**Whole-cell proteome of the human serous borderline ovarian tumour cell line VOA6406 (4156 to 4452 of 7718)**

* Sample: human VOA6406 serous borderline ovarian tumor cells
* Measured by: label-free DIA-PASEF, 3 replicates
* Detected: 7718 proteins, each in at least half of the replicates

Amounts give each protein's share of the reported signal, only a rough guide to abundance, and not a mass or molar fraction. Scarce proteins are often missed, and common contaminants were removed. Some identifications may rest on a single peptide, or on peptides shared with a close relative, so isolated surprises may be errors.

* CALCOCO2 (Calcium-binding and coiled-coil domain-containing protein 2) — 31 ppm
* MIS12 (Protein MIS12 homolog) — 31 ppm
* RPS6KB2 (Ribosomal protein S6 kinase beta-2) — 31 ppm
* ABCC3 (ATP-binding cassette sub-family C member 3) — 31 ppm
* MICAL3 ([F-actin]-monooxygenase MICAL3) — 31 ppm
* KDSR (3-ketodihydrosphingosine reductase) — 31 ppm
* CCDC90B (Coiled-coil domain-containing protein 90B, mitochondrial) — 31 ppm
* HEATR3 (HEAT repeat-containing protein 3) — 31 ppm
* MFN2 (Mitofusin-2) — 31 ppm
* INTS6 (Integrator complex subunit 6) — 31 ppm
* RABEP2 (Rab GTPase-binding effector protein 2) — 31 ppm
* DERL2 (Derlin-2) — 31 ppm
* UPP1 (Uridine phosphorylase 1) — 31 ppm
* EED (Polycomb protein EED) — 31 ppm
* NT5DC2 (5'-nucleotidase domain-containing protein 2) — 31 ppm
* SLC7A6OS (Probable RNA polymerase II nuclear localization protein SLC7A6OS) — 31 ppm
* MXD3 (Max dimerization protein 3) — 30 ppm
* TIMM21 (Mitochondrial import inner membrane translocase subunit Tim21) — 30 ppm
* PRMT3 (Protein arginine N-methyltransferase 3) — 30 ppm
* TMTC3 (Protein O-mannosyl-transferase TMTC3) — 30 ppm
* FN3KRP (Ketosamine-3-kinase) — 30 ppm
* INTS12 (Integrator complex subunit 12) — 30 ppm
* KIF23 (Kinesin-like protein KIF23) — 30 ppm
* LMAN2L (VIP36-like protein) — 30 ppm
* CEP135 (Centrosomal protein of 135 kDa) — 30 ppm
* NDE1 (Nuclear distribution protein nudE homolog 1) — 30 ppm
* NOA1 (Nitric oxide-associated protein 1) — 30 ppm
* SCAF11 (Protein SCAF11) — 30 ppm
* TAOK3 (Serine/threonine-protein kinase TAO3) — 30 ppm
* SMAD5 (Mothers against decapentaplegic homolog 5) — 30 ppm
* RDH13 (Retinol dehydrogenase 13) — 30 ppm
* SCAF1 (Splicing factor, arginine/serine-rich 19) — 30 ppm
* AGL (Glycogen debranching enzyme) — 30 ppm
* DBR1 (Lariat debranching enzyme) — 30 ppm
* NIPBL (Nipped-B-like protein) — 30 ppm
* REEP4 (Receptor expression-enhancing protein 4) — 30 ppm
* SETX (Probable helicase senataxin) — 30 ppm
* APOL2 (Apolipoprotein L2) — 30 ppm
* DENND10 (DENN domain-containing protein 10) — 30 ppm
* RIDA (2-iminobutanoate/2-iminopropanoate deaminase) — 30 ppm
* CTSC (Dipeptidyl peptidase 1) — 30 ppm
* TRAPPC4 (Trafficking protein particle complex subunit 4) — 30 ppm
* LRSAM1 (E3 ubiquitin-protein ligase LRSAM1) — 30 ppm
* HPGD (15-hydroxyprostaglandin dehydrogenase [NAD(+)]) — 30 ppm
* COBLL1 (Cordon-bleu protein-like 1) — 30 ppm
* STK4 (Serine/threonine-protein kinase 4) — 30 ppm
* OXR1 (Oxidation resistance protein 1) — 30 ppm
* HAUS5 (HAUS augmin-like complex subunit 5) — 30 ppm
* INPP5F (Phosphatidylinositide phosphatase SAC2) — 30 ppm
* PUS7L (Pseudouridylate synthase PUS7L) — 30 ppm
* ORC4 (Origin recognition complex subunit 4) — 30 ppm
* ALG8 (Dolichyl pyrophosphate Glc1Man9GlcNAc2 alpha-1,3-glucosyltransferase) — 30 ppm
* DUSP12 (Dual specificity protein phosphatase 12) — 30 ppm
* RPE (Ribulose-phosphate 3-epimerase) — 30 ppm
* OVCA2 (Esterase OVCA2) — 30 ppm
* NRM (Nurim) — 30 ppm
* SHKBP1 (SH3KBP1-binding protein 1) — 30 ppm
* PMF1 (Polyamine-modulated factor 1) — 30 ppm
* GGA1 (ADP-ribosylation factor-binding protein GGA1) — 30 ppm
* PELO (Protein pelota homolog) — 30 ppm
* BUD13 (BUD13 homolog) — 30 ppm
* AMMECR1 (Nuclear protein AMMECR1) — 30 ppm
* FAR1 (Fatty acyl-CoA reductase 1) — 30 ppm
* COX20 (Cytochrome c oxidase assembly protein COX20, mitochondrial) — 30 ppm
* NAB2 (NGFI-A-binding protein 2) — 30 ppm
* DHX40 (Probable ATP-dependent RNA helicase DHX40) — 30 ppm
* POLG2 (DNA polymerase subunit gamma-2) — 30 ppm
* SPECC1L (Cytospin-A) — 30 ppm
* MED22 (Mediator of RNA polymerase II transcription subunit 22) — 30 ppm
* MRPL33 (Large ribosomal subunit protein bL33m) — 30 ppm
* RPL26L1 (Ribosomal protein uL24-like) — 30 ppm
* PPIC (Peptidyl-prolyl cis-trans isomerase C) — 30 ppm
* COMMD9 (COMM domain-containing protein 9) — 30 ppm
* THYN1 (Thymocyte nuclear protein 1) — 30 ppm
* MRPL1 (Large ribosomal subunit protein uL1m) — 30 ppm
* STX8 (Syntaxin-8) — 30 ppm
* ESRP2 (Epithelial splicing regulatory protein 2) — 30 ppm
* THNSL1 (Threonine synthase-like 1) — 30 ppm
* COX19 (Cytochrome c oxidase assembly protein COX19) — 30 ppm
* DPYD (Dihydropyrimidine dehydrogenase [NADP(+)]) — 30 ppm
* PIP4K2B (Phosphatidylinositol 5-phosphate 4-kinase type-2 beta) — 30 ppm
* NDUFAF1 (Complex I intermediate-associated protein 30, mitochondrial) — 30 ppm
* ERI1 (3'-5' exoribonuclease 1) — 30 ppm
* ERCC1 (DNA excision repair protein ERCC-1) — 30 ppm
* CRYL1 (Lambda-crystallin homolog) — 30 ppm
* AP1S2 (AP-1 complex subunit sigma-2) — 30 ppm
* HABP4 (Intracellular hyaluronan-binding protein 4) — 30 ppm
* SCD5 (Stearoyl-CoA desaturase 5) — 30 ppm
* CENPB (Major centromere autoantigen B) — 29 ppm
* RFTN1 (Raftlin) — 29 ppm
* IGF1R (Insulin-like growth factor 1 receptor) — 29 ppm
* TCF25 (Ribosome quality control complex subunit TCF25) — 29 ppm
* SP110 (Sp110 nuclear body protein) — 29 ppm
* FDFT1 (Squalene synthase) — 29 ppm
* COG3 (Conserved oligomeric Golgi complex subunit 3) — 29 ppm
* PHC2 (Polyhomeotic-like protein 2) — 29 ppm
* MOB4 (MOB-like protein phocein) — 29 ppm
* ARHGEF12 (Rho guanine nucleotide exchange factor 12) — 29 ppm
* UEVLD (Ubiquitin-conjugating enzyme E2 variant 3) — 29 ppm
* BABAM2 (BRISC and BRCA1-A complex member 2) — 29 ppm
* IQGAP2 (Ras GTPase-activating-like protein IQGAP2) — 29 ppm, found in 2 of 3
* FBXO30 (F-box only protein 30) — 29 ppm
* SLC25A29 (Mitochondrial basic amino acids transporter) — 29 ppm
* PPP6R2 (Serine/threonine-protein phosphatase 6 regulatory subunit 2) — 29 ppm
* METTL9 (Protein-L-histidine N-pros-methyltransferase) — 29 ppm
* LSM7 (U6 snRNA-associated Sm-like protein LSm7) — 29 ppm
* SS18 (Protein SSXT) — 29 ppm
* FCSK (L-fucose kinase) — 29 ppm
* CNOT7 (CCR4-NOT transcription complex subunit 7) — 29 ppm
* SMAP2 (Stromal membrane-associated protein 2) — 29 ppm
* TBC1D4 (TBC1 domain family member 4) — 29 ppm
* NRP2 (Neuropilin-2) — 29 ppm
* MORF4L2 (Mortality factor 4-like protein 2) — 29 ppm
* POMP (Proteasome maturation protein) — 29 ppm
* YIPF4 (Protein YIPF4) — 29 ppm
* SERPINB8 (Serpin B8) — 29 ppm
* TIMMDC1 (Complex I assembly factor TIMMDC1, mitochondrial) — 29 ppm
* MPO (Myeloperoxidase) — 29 ppm, found in 2 of 3
* PPFIA3 (Liprin-alpha-3) — 29 ppm
* CHD8 (Chromodomain-helicase-DNA-binding protein 8) — 29 ppm
* USE1 (Vesicle transport protein USE1) — 29 ppm
* TRAPPC1 (Trafficking protein particle complex subunit 1) — 29 ppm
* SMC6 (Structural maintenance of chromosomes protein 6) — 29 ppm
* TFB2M (Dimethyladenosine transferase 2, mitochondrial) — 29 ppm
* MMADHC (Cobalamin trafficking protein CblD) — 29 ppm
* MAP3K2 (Mitogen-activated protein kinase kinase kinase 2) — 29 ppm
* HPS6 (BLOC-2 complex member HPS6) — 29 ppm
* FMR1 (Fragile X messenger ribonucleoprotein 1) — 29 ppm
* TRMT61A (tRNA (adenine(58)-N(1))-methyltransferase catalytic subunit TRMT61A) — 29 ppm
* RCC1L (RCC1-like G exchanging factor-like protein) — 29 ppm
* P4HTM (Transmembrane prolyl 4-hydroxylase) — 29 ppm
* WDR44 (WD repeat-containing protein 44) — 29 ppm
* GSTM3 (Glutathione S-transferase Mu 3) — 29 ppm
* FNTB (Protein farnesyltransferase subunit beta) — 29 ppm
* COQ5 (2-methoxy-6-polyprenyl-1,4-benzoquinol methylase, mitochondrial) — 29 ppm
* SVIP (Small VCP/p97-interacting protein) — 29 ppm
* PARP9 (Protein mono-ADP-ribosyltransferase PARP9) — 29 ppm
* CHL1 (Neural cell adhesion molecule L1-like protein) — 29 ppm
* ZNF784 (Zinc finger protein 784) — 29 ppm
* CTDNEP1 (CTD nuclear envelope phosphatase 1) — 29 ppm
* ETNK1 (Ethanolamine kinase 1) — 29 ppm
* CCDC85C (Coiled-coil domain-containing protein 85C) — 29 ppm
* TRPS1 (Zinc finger transcription factor Trps1) — 29 ppm
* MIER1 (Mesoderm induction early response protein 1) — 29 ppm
* CASP4 (Caspase-4) — 29 ppm
* OBSL1 (Obscurin-like protein 1) — 29 ppm
* MED1 (Mediator of RNA polymerase II transcription subunit 1) — 29 ppm
* VPS37A (Vacuolar protein sorting-associated protein 37A) — 29 ppm
* CHDH (Choline dehydrogenase, mitochondrial) — 29 ppm
* POP4 (Ribonuclease P protein subunit p29) — 29 ppm
* RNF31 (E3 ubiquitin-protein ligase RNF31) — 29 ppm
* TSPYL5 (Testis-specific Y-encoded-like protein 5) — 29 ppm
* CD99L2 (CD99 antigen-like protein 2) — 29 ppm
* ANAPC7 (Anaphase-promoting complex subunit 7) — 29 ppm
* BCL9L (B-cell CLL/lymphoma 9-like protein) — 29 ppm
* PCM1 (Pericentriolar material 1 protein) — 29 ppm
* GPA33 (Cell surface A33 antigen) — 29 ppm
* RBM6 (RNA-binding protein 6) — 29 ppm
* F8A1 (40-kDa huntingtin-associated protein) — 29 ppm
* B3GAT3 (Galactosylgalactosylxylosylprotein 3-beta-glucuronosyltransferase 3) — 29 ppm
* CWC22 (Pre-mRNA-splicing factor CWC22 homolog) — 28 ppm
* NCBP2AS2 (Protein NCBP2AS2) — 28 ppm
* TMEM51 (Transmembrane protein 51) — 28 ppm
* PIBF1 (Progesterone-induced-blocking factor 1) — 28 ppm
* RPRD2 (Regulation of nuclear pre-mRNA domain-containing protein 2) — 28 ppm
* DLG3 (Disks large homolog 3) — 28 ppm
* RELCH (RAB11-binding protein RELCH) — 28 ppm
* SDR39U1 (Epimerase family protein SDR39U1) — 28 ppm
* DSCAML1 (Cell adhesion molecule DSCAML1) — 28 ppm
* TBCK (TBC domain-containing protein kinase-like protein) — 28 ppm
* RBIS (Ribosomal biogenesis factor) — 28 ppm
* FOXP1 (Forkhead box protein P1) — 28 ppm
* UBR7 (Putative E3 ubiquitin-protein ligase UBR7) — 28 ppm
* PLD2 (Phospholipase D2) — 28 ppm
* AKAP9 (A-kinase anchor protein 9) — 28 ppm
* SPICE1 (Spindle and centriole-associated protein 1) — 28 ppm
* DNAJC5 (DnaJ homolog subfamily C member 5) — 28 ppm
* CDC26 (Anaphase-promoting complex subunit CDC26) — 28 ppm
* TTC27 (Tetratricopeptide repeat protein 27) — 28 ppm
* POLE4 (DNA polymerase epsilon subunit 4) — 28 ppm
* MYD88 (Myeloid differentiation primary response protein MyD88) — 28 ppm
* SYNRG (Synergin gamma) — 28 ppm
* BOD1 (Biorientation of chromosomes in cell division protein 1) — 28 ppm
* TMEM237 (Transmembrane protein 237) — 28 ppm
* TMED3 (Transmembrane emp24 domain-containing protein 3) — 28 ppm
* DOCK4 (Dedicator of cytokinesis protein 4) — 28 ppm
* FAM133B (Protein FAM133B) — 28 ppm
* CBLL1 (E3 ubiquitin-protein ligase Hakai) — 28 ppm
* ANK1 (Ankyrin-1) — 28 ppm
* CHAF1B (Chromatin assembly factor 1 subunit B) — 28 ppm
* NSRP1 (Nuclear speckle splicing regulatory protein 1) — 28 ppm
* PPWD1 (Peptidylprolyl isomerase domain and WD repeat-containing protein 1) — 28 ppm
* SLC25A20 (Mitochondrial carnitine/acylcarnitine carrier protein) — 28 ppm
* SZRD1 (SUZ RNA-binding domain-containing) — 28 ppm
* FADD (FAS-associated death domain protein) — 28 ppm
* MRPL32 (Large ribosomal subunit protein bL32m) — 28 ppm
* NUDT16 (U8 snoRNA-decapping enzyme) — 28 ppm
* RANBP6 (Ran-binding protein 6) — 28 ppm
* MLF2 (Myeloid leukemia factor 2) — 28 ppm, found in 2 of 3
* PSMD10 (26S proteasome non-ATPase regulatory subunit 10) — 28 ppm
* FLCN (Folliculin) — 28 ppm
* SERF2 (Small EDRK-rich factor 2) — 28 ppm
* METTL5 (rRNA N(6)-adenosine-methyltransferase METTL5) — 28 ppm
* FECH (Ferrochelatase, mitochondrial) — 28 ppm
* CHURC1 (Protein Churchill) — 28 ppm
* ZFP91 (E3 ubiquitin-protein ligase ZFP91) — 28 ppm
* S100A4 (Protein S100-A4) — 28 ppm
* SHFL (Shiftless antiviral inhibitor of ribosomal frameshifting protein) — 28 ppm
* BIRC2 (Baculoviral IAP repeat-containing protein 2) — 28 ppm
* CHEK1 (Serine/threonine-protein kinase Chk1) — 28 ppm
* CYB5R2 (NADH-cytochrome b5 reductase 2) — 28 ppm
* ERGIC2 (Endoplasmic reticulum-Golgi intermediate compartment protein 2) — 28 ppm
* ZWINT (Outer kinetochore KNL1 complex subunit ZWINT) — 28 ppm
* GALT (Galactose-1-phosphate uridylyltransferase) — 28 ppm
* MGLL (Monoglyceride lipase) — 28 ppm
* EIF2D (Eukaryotic translation initiation factor 2D) — 28 ppm
* COMMD7 (COMM domain-containing protein 7) — 28 ppm
* DCUN1D1 (DCN1-like protein 1) — 28 ppm
* SMC5 (Structural maintenance of chromosomes protein 5) — 28 ppm
* LRRC8E (Volume-regulated anion channel subunit LRRC8E) — 28 ppm
* TPBG (Trophoblast glycoprotein) — 28 ppm
* MLYCD (Malonyl-CoA decarboxylase, mitochondrial) — 28 ppm
* BAZ2A (Bromodomain adjacent to zinc finger domain protein 2A) — 28 ppm
* C12orf57 (Protein C10) — 28 ppm
* NEK7 (Serine/threonine-protein kinase Nek7) — 28 ppm
* WDR13 (WD repeat-containing protein 13) — 28 ppm
* EPM2AIP1 (EPM2A-interacting protein 1) — 28 ppm
* NCK2 (Cytoplasmic protein NCK2) — 28 ppm
* STX18 (Syntaxin-18) — 28 ppm
* HOOK3 (Protein Hook homolog 3) — 28 ppm
* ZHX2 (Zinc fingers and homeoboxes protein 2) — 28 ppm
* TMEM17 (Transmembrane protein 17) — 28 ppm
* SCAF4 (SR-related and CTD-associated factor 4) — 28 ppm
* SPOCK2 (Testican-2) — 28 ppm
* ARFIP2 (Arfaptin-2) — 28 ppm
* EXOC6B (Exocyst complex component 6B) — 28 ppm
* SGF29 (SAGA-associated factor 29) — 28 ppm
* TRIM32 (E3 ubiquitin-protein ligase TRIM32) — 28 ppm
* NCDN (Neurochondrin) — 28 ppm
* AP1S3 (AP-1 complex subunit sigma-3) — 28 ppm
* CAMSAP1 (Calmodulin-regulated spectrin-associated protein 1) — 27 ppm
* MTCL2 (Microtubule cross-linking factor 2) — 27 ppm
* NDC1 (Nucleoporin NDC1) — 27 ppm
* MFN1 (Mitofusin-1) — 27 ppm
* EIF4G3 (Eukaryotic translation initiation factor 4 gamma 3) — 27 ppm
* DAGLB (Diacylglycerol lipase-beta) — 27 ppm
* PKP4 (Plakophilin-4) — 27 ppm
* RAB32 (Ras-related protein Rab-32) — 27 ppm
* MTFP1 (Mitochondrial fission process protein 1) — 27 ppm
* THBS2 (Thrombospondin-2) — 27 ppm
* DPP4 (Dipeptidyl peptidase 4) — 27 ppm
* TSEN54 (tRNA-splicing endonuclease subunit Sen54) — 27 ppm
* STMN3 (Stathmin-3) — 27 ppm
* TRAPPC9 (Trafficking protein particle complex subunit 9) — 27 ppm
* PHKG2 (Phosphorylase b kinase gamma catalytic chain, liver/testis isoform) — 27 ppm
* MT-ND5 (NADH-ubiquinone oxidoreductase chain 5) — 27 ppm
* SUDS3 (Sin3 histone deacetylase corepressor complex component SDS3) — 27 ppm
* INTS10 (Integrator complex subunit 10) — 27 ppm
* FHOD1 (FH1/FH2 domain-containing protein 1) — 27 ppm
* TLN2 (Talin-2) — 27 ppm
* CCDC97 (Coiled-coil domain-containing protein 97) — 27 ppm
* CYB5R4 (Cytochrome b5 reductase 4) — 27 ppm
* INTS14 (Integrator complex subunit 14) — 27 ppm
* SDHAF2 (Succinate dehydrogenase assembly factor 2, mitochondrial) — 27 ppm
* MAP2K7 (Dual specificity mitogen-activated protein kinase kinase 7) — 27 ppm
* LIAT1 (Protein LIAT1) — 27 ppm
* UBXN6 (UBX domain-containing protein 6) — 27 ppm
* HOXB6 (Homeobox protein Hox-B6) — 27 ppm
* MORF4L1 (Mortality factor 4-like protein 1) — 27 ppm
* DNAJC21 (DnaJ homolog subfamily C member 21) — 27 ppm
* POLA1 (DNA polymerase alpha catalytic subunit) — 27 ppm
* PDCL (Phosducin-like protein) — 27 ppm
* CDCA5 (Sororin) — 27 ppm
* GPATCH11 (G patch domain-containing protein 11) — 27 ppm
* PRR36 (Proline-rich protein 36) — 27 ppm
* SHARPIN (Sharpin) — 27 ppm
* YEATS4 (YEATS domain-containing protein 4) — 27 ppm
* CASP6 (Caspase-6) — 27 ppm
* COMT (Catechol O-methyltransferase) — 27 ppm
* CRMP1 (Dihydropyrimidinase-related protein 1) — 27 ppm
* MOSPD2 (Motile sperm domain-containing protein 2) — 27 ppm
* PRKAG2 (5'-AMP-activated protein kinase subunit gamma-2) — 27 ppm
* ZNF512B (Zinc finger protein 512B) — 27 ppm
* IKBKG (NF-kappa-B essential modulator) — 27 ppm
* RPP14 (Ribonuclease P protein subunit p14) — 27 ppm
* MIOS (GATOR2 complex protein MIOS) — 27 ppm
* CTDP1 (RNA polymerase II subunit A C-terminal domain phosphatase) — 27 ppm
* IDH3G (Isocitrate dehydrogenase [NAD] subunit gamma, mitochondrial) — 27 ppm
* THBD (Thrombomodulin) — 27 ppm
* CAPN7 (Calpain-7) — 27 ppm
* SNX7 (Sorting nexin-7) — 27 ppm
* ETS1 (Protein C-ets-1) — 27 ppm
* AFTPH (Aftiphilin) — 27 ppm
* CRTC2 (CREB-regulated transcription coactivator 2) — 27 ppm
* COG8 (Conserved oligomeric Golgi complex subunit 8) — 27 ppm
* ABCB7 (Iron-sulfur clusters transporter ABCB7, mitochondrial) — 27 ppm
* SAMD1 (Sterile alpha motif domain-containing protein 1) — 27 ppm